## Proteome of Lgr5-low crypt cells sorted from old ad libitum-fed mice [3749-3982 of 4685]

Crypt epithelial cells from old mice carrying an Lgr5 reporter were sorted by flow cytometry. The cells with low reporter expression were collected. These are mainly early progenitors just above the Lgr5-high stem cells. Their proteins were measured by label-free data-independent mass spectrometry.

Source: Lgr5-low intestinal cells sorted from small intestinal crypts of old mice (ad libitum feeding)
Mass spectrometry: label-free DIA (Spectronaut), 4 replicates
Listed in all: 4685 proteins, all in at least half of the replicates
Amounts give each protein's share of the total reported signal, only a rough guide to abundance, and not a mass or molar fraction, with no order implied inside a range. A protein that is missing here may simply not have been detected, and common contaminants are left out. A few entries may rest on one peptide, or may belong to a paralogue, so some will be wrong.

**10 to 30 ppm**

| Gene name | Accession | Protein |
| --- | --- | --- |
| Abcb10 | Q9JI39 | ATP-binding cassette sub-family B member 10, mitochondrial |
| Abcb6 | Q9DC29 | ATP-binding cassette sub-family B member 6 |
| Abcg5 | Q99PE8 | ATP-binding cassette sub-family G member 5 |
| Acsl3 | Q9CZW4 | Fatty acid CoA ligase Acsl3 |
| Actr1a | P61164 | Alpha-centractin |
| Adat3 | Q6PAT0 | Probable inactive tRNA-specific adenosine deaminase-like protein 3 |
| Akap7 | O55074 | A-kinase anchor protein 7 isoform alpha |
| Akap9 | Q70FJ1 | A-kinase anchor protein 9 |
| Aldoc | P05063 | Fructose-bisphosphate aldolase C |
| Ank3 | G5E8K5 | Ankyrin-3 |
| Ankrd28 | Q505D1 | Serine/threonine-protein phosphatase 6 regulatory ankyrin repeat subunit A |
| Antkmt | Q501J2 | Adenine nucleotide translocase lysine N-methyltransferase |
| App | P12023 | Amyloid-beta precursor protein |
| Aqp4 | P55088 | Aquaporin-4 |
| Araf | P04627 | Serine/threonine-protein kinase A-Raf |
| Arfgef3 | Q3UGY8 | Brefeldin A-inhibited guanine nucleotide-exchange protein 3 |
| Ate1 | Q9Z2A5 | Arginyl-tRNA--protein transferase 1 |
| Atp6v1d | P57746 | V-type proton ATPase subunit D |
| B4galt1 | P15535 | Beta-1,4-galactosyltransferase 1 |
| Bad | Q61337 | Bcl2-associated agonist of cell death |
| Bcl2l1 | Q64373 | Bcl-2-like protein 1 |
| Bmp2k | Q91Z96 | BMP-2-inducible protein kinase |
| Bsdc1 | Q80Y55 | BSD domain-containing protein 1 |
| Bspry | Q80YW5 | B box and SPRY domain-containing protein |
| Casz1 | Q9CWL2 | Zinc finger protein castor homolog 1 |
| Cc2d1a | Q8K1A6 | Coiled-coil and C2 domain-containing protein 1A |
| Ccdc43 | Q9CR29 | Coiled-coil domain-containing protein 43 |
| Ccdc51 | Q3URS9 | Mitochondrial potassium channel |
| Cdk6 | Q64261 | Cyclin-dependent kinase 6 |
| Cdx2 | P43241 | Homeobox protein CDX-2 |
| Cetn2 | Q9R1K9 | Centrin-2 |
| Cobll1 | Q3UMF0 | Cordon-bleu protein-like 1 |
| Cog4 | Q8R1U1 | Conserved oligomeric Golgi complex subunit 4 |
| Commd9 | Q8K2Q0 | COMM domain-containing protein 9 |
| Ctnnbip1 | Q9JJN6 | Beta-catenin-interacting protein 1 |
| Cttnbp2nl | Q99LJ0 | CTTNBP2 N-terminal-like protein |
| Cyp2b19 | O55071 | Cytochrome P450 2B19 |
| Dap | Q91XC8 | Death-associated protein 1 |
| Dapk2 | Q8VDF3 | Death-associated protein kinase 2 |
| Ddx41 | Q91VN6 | Probable ATP-dependent RNA helicase DDX41 |
| Def6 | Q8C2K1 | Differentially expressed in FDCP 6 |
| Dennd10 | Q9D8N2 | DENN domain-containing protein 10 |
| Derl2 | Q8BNI4 | Derlin-2 |
| Dis3l2 | Q8CI75 | DIS3-like exonuclease 2 |
| Dnajc5 | P60904 | DnaJ homolog subfamily C member 5 |
| Dop1b | Q3UHQ6 | Protein DOP1B |
| Dph5 | Q9CWQ0 | Diphthine methyl ester synthase |
| Dpp9 | Q8BVG4 | Dipeptidyl peptidase 9 |
| Eef2k | O08796 | Eukaryotic elongation factor 2 kinase |
| Eif1ad | Q3THJ3 | Probable RNA-binding protein EIF1AD |
| Elp4 | Q9ER73 | Elongator complex protein 4 |
| Epb41l5 | Q8BGS1 | Band 4.1-like protein 5 |
| Eps8 | Q08509 | Epidermal growth factor receptor kinase substrate 8 |
| Ercc2 | O08811 | General transcription and DNA repair factor IIH helicase subunit XPD |
| Ergic2 | Q9CR89 | Endoplasmic reticulum-Golgi intermediate compartment protein 2 |
| Eri1 | Q7TMF2 | 3'-5' exoribonuclease 1 |
| Exoc3l4 | Q6DIA2 | Exocyst complex component 3-like protein 4 |
| Exoc4 | O35382 | Exocyst complex component 4 |
| Exoc5 | Q3TPX4 | Exocyst complex component 5 |
| Exoc8 | Q6PGF7 | Exocyst complex component 8 |
| Exosc3 | Q7TQK4 | Exosome complex component RRP40 |
| Fbh1 | Q8K2I9 | F-box DNA helicase 1 |
| Fblim1 | Q71FD7 | Filamin-binding LIM protein 1 |
| Fmo4 | Q8VHG0 | Dimethylaniline monooxygenase [N-oxide-forming] 4 |
| Fnbp1l | Q8K012 | Formin-binding protein 1-like |
| Fntb | Q8K2I1 | Protein farnesyltransferase subunit beta |
| Foxa3 | P35584 | Hepatocyte nuclear factor 3-gamma |
| Frmd8 | Q3UFK8 | FERM domain-containing protein 8 |
| FRRS1 | Q8K385 | Ferric-chelate reductase 1 |
| Fundc1 | Q9DB70 | FUN14 domain-containing protein 1 |
| Galnt5 | Q8C102 | Polypeptide N-acetylgalactosaminyltransferase 5 |
| Gatc | Q8CBY0 | Glutamyl-tRNA(Gln) amidotransferase subunit C, mitochondrial |
| Gga1 | Q8R0H9 | ADP-ribosylation factor-binding protein GGA1 |
| Gipc1 | Q9Z0G0 | PDZ domain-containing protein GIPC1 |
| Gm2a | Q60648 | Ganglioside GM2 activator |
| Gnl1 | P36916 | Guanine nucleotide-binding protein-like 1 |
| Gnl2 | Q99LH1 | Nucleolar GTP-binding protein 2 |
| Gpat3 | Q8C0N2 | Glycerol-3-phosphate acyltransferase 3 |
| Gpr108 | Q91WD0 | Protein GPR108 |
| Gripap1 | Q8VD04 | GRIP1-associated protein 1 |
| Gtf2e2 | Q9D902 | General transcription factor IIE subunit 2 |
| Gtpbp10 | Q8K013 | GTP-binding protein 10 |
| Hsd17b2 | P51658 | Estradiol 17-beta-dehydrogenase 2 |
| Ica1 | P97411 | Islet cell autoantigen 1 |
| Igkv12-41 | P01635 | Immunoglobulin kappa chain variable 12-41 |
| Ing3 | Q8VEK6 | Inhibitor of growth protein 3 |
| Inpp1 | P49442 | Inositol polyphosphate 1-phosphatase |
| IntS13 | Q8QZV7 | Integrator complex subunit 13 |
| Itch | Q8C863 | E3 ubiquitin-protein ligase Itchy |
| Itm2b | O89051 | Integral membrane protein 2B |
| Kdm2a | P59997 | Lysine-specific demethylase 2A |
| Kif13a | Q9EQW7 | Kinesin-like protein KIF13A |
| Kin | Q8K339 | DNA/RNA-binding protein KIN17 |
| Kit | P05532 | Mast/stem cell growth factor receptor Kit |
| Kpna4 | O35343 | Importin subunit alpha-3 |
| Kti12 | Q9D1R2 | Protein KTI12 homolog |
| Lemd3 | Q9WU40 | Inner nuclear membrane protein Man1 |
| Lmbrd1 | Q8K0B2 | Lysosomal cobalamin transport escort protein LMBD1 |
| Lpin3 | Q99PI4 | Phosphatidate phosphatase LPIN3 |
| Lrrfip1 | Q3UZ39 | Leucine-rich repeat flightless-interacting protein 1 |
| LRWD1 | Q8BUI3 | Leucine-rich repeat and WD repeat-containing protein 1 |
| Lztfl1 | Q9JHQ5 | Leucine zipper transcription factor-like protein 1 |
| Man2c1 | Q91W89 | Alpha-mannosidase 2C1 |
| Manba | Q8K2I4 | Beta-mannosidase |
| Mapk8 | Q91Y86 | Mitogen-activated protein kinase 8 |
| Mapkapk3 | Q3UMW7 | MAP kinase-activated protein kinase 3 |
| Max | P28574 | Protein max |
| Med14 | A2ABV5 | Mediator of RNA polymerase II transcription subunit 14 |
| Med19 | Q8C1S0 | Mediator of RNA polymerase II transcription subunit 19 |
| Mepce | Q8K3A9 | 7SK snRNA methylphosphate capping enzyme |
| Mettl13 | Q91YR5 | eEF1A lysine and N-terminal methyltransferase |
| Mfn1 | Q811U4 | Mitofusin-1 |
| Mgat2 | Q921V5 | Alpha-1,6-mannosyl-glycoprotein 2-beta-N-acetylglucosaminyltransferase |
| Mlf2 | Q99KX1 | Myeloid leukemia factor 2 |
| Mlkl | Q9D2Y4 | Mixed lineage kinase domain-like protein |
| Mlx | O08609 | Max-like protein X |
| Mmaa | Q8C7H1 | Methylmalonic aciduria type A homolog, mitochondrial |
| Mmtag2 | Q99LX5 | Multiple myeloma tumor-associated protein 2 homolog |
| Mtif3 | Q9CZD5 | Translation initiation factor IF-3, mitochondrial |
| Mtpap | Q9D0D3 | Poly(A) RNA polymerase, mitochondrial |
| Mvk | Q9R008 | Mevalonate kinase |
| Naaa | Q9D7V9 | N-acylethanolamine-hydrolyzing acid amidase |
| Nadk | P58058 | NAD kinase |
| Ncbp3 | Q8BZR9 | Nuclear cap-binding protein subunit 3 |
| Ncor2 | Q9WU42 | Nuclear receptor corepressor 2 |
| Ndufaf7 | Q9CWG8 | Protein arginine methyltransferase NDUFAF7, mitochondrial |
| Nfya | P23708 | Nuclear transcription factor Y subunit alpha |
| Noc4l | Q8BHY2 | Nucleolar complex protein 4 homolog |
| Nrbp1 | Q99J45 | Nuclear receptor-binding protein |
| Nt5c2 | Q3V1L4 | Cytosolic purine 5'-nucleotidase |
| Ntpcr | Q9CQA9 | Cancer-related nucleoside-triphosphatase homolog |
| Nub1 | P54729 | NEDD8 ultimate buster 1 |
| Nudt16l1 | Q8VHN8 | Tudor-interacting repair regulator protein |
| Nup188 | Q6ZQH8 | Nucleoporin NUP188 |
| Oas1a | P11928 | 2'-5'-oligoadenylate synthase 1A |
| Osbpl10 | S4R1M9 | Oxysterol-binding protein-related protein 10 |
| Osbpl6 | Q8BXR9 | Oxysterol-binding protein-related protein 6 |
| Paip2 | Q9D6V8 | Polyadenylate-binding protein-interacting protein 2 |
| Pard3 | Q99NH2 | Partitioning defective 3 homolog |
| Pelo | Q80X73 | Protein pelota homolog |
| Pex11b | Q9Z210 | Peroxisomal membrane protein 11B |
| Pgam5 | Q8BX10 | Serine/threonine-protein phosphatase PGAM5, mitochondrial |
| Phip | Q8VDD9 | PH-interacting protein |
| Pi4k2b | Q8CBQ5 | Phosphatidylinositol 4-kinase type 2-beta |
| Pkig | O70139 | cAMP-dependent protein kinase inhibitor gamma |
| Plbd2 | Q3TCN2 | Putative phospholipase B-like 2 |
| Pmf1 | Q9CPV5 | Polyamine-modulated factor 1 |
| Polr1a | O35134 | DNA-directed RNA polymerase I subunit RPA1 |
| Polr1d | P97304 | DNA-directed RNA polymerases I and III subunit RPAC2 |
| Polr3f | Q921X6 | DNA-directed RNA polymerase III subunit RPC6 |
| Pou2f1 | P25425 | POU domain, class 2, transcription factor 1 |
| Ppp1r21 | Q3TDD9 | Protein phosphatase 1 regulatory subunit 21 |
| Prkcb | P68404 | Protein kinase C beta type |
| Prom1 | O54990 | Prominin-1 |
| Prorsd1 | Q9D820 | Prolyl-tRNA synthetase associated domain-containing protein 1 |
| Prpf18 | Q8BM39 | Pre-mRNA-splicing factor 18 |
| Prr15 | Q9D1T5 | Proline-rich protein 15 |
| Psmd10 | Q9Z2X2 | 26S proteasome non-ATPase regulatory subunit 10 |
| Ptk2 | P34152 | Focal adhesion kinase 1 |
| Ptprk | P35822 | Receptor-type tyrosine-protein phosphatase kappa |
| Pxn | Q8VI36 | Paxillin |
| Q8VE95 | Q8VE95 | UPF0598 protein C8orf82 homolog |
| Q922M7 | Q922M7 | Ashwin |
| Qrich1 | Q3UA37 | Transcriptional regulator QRICH1 |
| Rab11fip1 | Q9D620 | Rab11 family-interacting protein 1 |
| Rab3gap2 | Q8BMG7 | Rab3 GTPase-activating protein non-catalytic subunit |
| Racgap1 | Q9WVM1 | Rac GTPase-activating protein 1 |
| Rbbp6 | P97868 | E3 ubiquitin-protein ligase RBBP6 |
| Rbbp9 | O88851 | Serine hydrolase RBBP9 |
| Rbm19 | Q8R3C6 | Probable RNA-binding protein 19 |
| Rbm5 | Q91YE7 | RNA-binding protein 5 |
| Rela | Q04207 | Transcription factor p65 |
| Rigi | Q6Q899 | Antiviral innate immune response receptor RIG-I |
| Riox2 | Q8CD15 | Ribosomal oxygenase 2 |
| Rnf114 | Q9ET26 | E3 ubiquitin-protein ligase RNF114 |
| Rrm2 | P11157 | Ribonucleoside-diphosphate reductase subunit M2 |
| Rsrc2 | A2RTL5 | Arginine/serine-rich coiled-coil protein 2 |
| Sdhaf1 | Q3U276 | Succinate dehydrogenase assembly factor 1, mitochondrial |
| Sdhaf2 | Q8C6I2 | Succinate dehydrogenase assembly factor 2, mitochondrial |
| Selenos | Q9BCZ4 | Selenoprotein S |
| Sgsm3 | Q8VCZ6 | Small G protein signaling modulator 3 |
| Sirt2 | Q8VDQ8 | NAD-dependent protein deacetylase sirtuin-2 |
| Skap2 | Q3UND0 | Src kinase-associated phosphoprotein 2 |
| Slc25a51 | Q5HZI9 | Mitochondrial nicotinamide adenine dinucleotide transporter SLC25A51 |
| Slc2a2 | P14246 | Solute carrier family 2, facilitated glucose transporter member 2 |
| Slc44a3 | Q921V7 | Choline transporter-like protein 3 |
| Slc6a19 | Q9D687 | Sodium-dependent neutral amino acid transporter B(0)AT1 |
| Slu7 | Q8BHJ9 | Pre-mRNA-splicing factor SLU7 |
| Smap1 | Q91VZ6 | Stromal membrane-associated protein 1 |
| Sp1 | O89090 | Transcription factor Sp1 |
| St3gal6 | Q8VIB3 | Type 2 lactosamine alpha-2,3-sialyltransferase |
| Sugp1 | Q8CH02 | SURP and G-patch domain-containing protein 1 |
| Sult2b1 | O35400 | Sulfotransferase 2B1 |
| Sumf1 | Q8R0F3 | Formylglycine-generating enzyme |
| Suv39h1 | O54864 | Histone-lysine N-methyltransferase SUV39H1 |
| Synrg | Q5SV85 | Synergin gamma |
| Tacc2 | Q9JJG0 | Transforming acidic coiled-coil-containing protein 2 |
| Taf6 | Q62311 | Transcription initiation factor TFIID subunit 6 |
| Tagln | P37804 | Transgelin |
| Tbc1d17 | Q8BYH7 | TBC1 domain family member 17 |
| Tcea3 | P23881 | Transcription elongation factor A protein 3 |
| Tdp2 | Q9JJX7 | Tyrosyl-DNA phosphodiesterase 2 |
| Tdrd3 | Q91W18 | Tudor domain-containing protein 3 |
| Tefm | Q5SSK3 | Transcription elongation factor, mitochondrial |
| Tep1 | P97499 | Telomerase protein component 1 |
| Tmem256 | Q5F285 | Transmembrane protein 256 |
| Tmx4 | Q8C0L0 | Thioredoxin-related transmembrane protein 4 |
| Tnpo2 | Q99LG2 | Transportin-2 |
| Tomm6 | Q9CQN3 | Mitochondrial import receptor subunit TOM6 homolog |
| Tp53bp1 | P70399 | TP53-binding protein 1 |
| Tp53rkb | Q99PW4 | EKC/KEOPS complex subunit Tp53rkb |
| Trappc11 | B2RXC1 | Trafficking protein particle complex subunit 11 |
| Treh | Q9JLT2 | Trehalase |
| Trip10 | Q8CJ53 | Cdc42-interacting protein 4 |
| Trir | Q9D735 | Telomerase RNA component interacting RNase |
| Tspan7 | Q62283 | Tetraspanin-7 |
| Tubgcp2 | Q921G8 | Gamma-tubulin complex component 2 |
| Ube2h | P62257 | Ubiquitin-conjugating enzyme E2 H |
| Ubxn7 | Q6P5G6 | UBX domain-containing protein 7 |
| Uqcc5 | Q8C1Q6 | Ubiquinol-cytochrome c reductase complex assembly factor 5 |
| Usp24 | B1AY13 | Ubiquitin carboxyl-terminal hydrolase 24 |
| Utp20 | Q5XG71 | Small subunit processome component 20 homolog |
| Utp3 | Q9JI13 | Something about silencing protein 10 |
| Vps37b | Q8R0J7 | Vacuolar protein sorting-associated protein 37B |
| Wac | Q924H7 | WW domain-containing adapter protein with coiled-coil |
| Wdr48 | Q8BH57 | WD repeat-containing protein 48 |
| Wipf2 | Q6PEV3 | WAS/WASL-interacting protein family member 2 |
| Zc3h14 | Q8BJ05 | Zinc finger CCCH domain-containing protein 14 |
| Zc3h4 | Q6ZPZ3 | Zinc finger CCCH domain-containing protein 4 |
| Zdhhc3 | Q8R173 | Palmitoyltransferase ZDHHC3 |
| Zfand2b | Q91X58 | AN1-type zinc finger protein 2B |
| Zfp36l2 | P23949 | mRNA decay activator protein ZFP36L2 |
| Znf598 | Q80YR4 | E3 ubiquitin-protein ligase ZNF598 |
| Znrd2 | P56873 | Protein ZNRD2 |